**Fjoh_0275 DUF306 domain-containing protein in Flavobacterium johnsoniae**

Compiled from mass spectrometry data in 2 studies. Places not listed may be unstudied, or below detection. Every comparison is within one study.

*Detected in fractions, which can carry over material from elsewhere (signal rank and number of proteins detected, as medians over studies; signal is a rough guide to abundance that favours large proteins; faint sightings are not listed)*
cultured cells, outer membrane; no. 310 of 1800 (1 study)
cultured cells, membranes; no. 420 of 1600 (1 study)

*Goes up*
outer membrane fraction of Flavobacterium johnsoniae UW101 grown in CYE medium | lolB1 deletion vs wild type | 1.9x (n=5)
membranes of Flavobacterium johnsoniae UW101 bamA depletion strain grown in CYE medium | BamA depletion (aTC removed 6 h) vs BamA induced (with aTC) | 2.5x (n=3)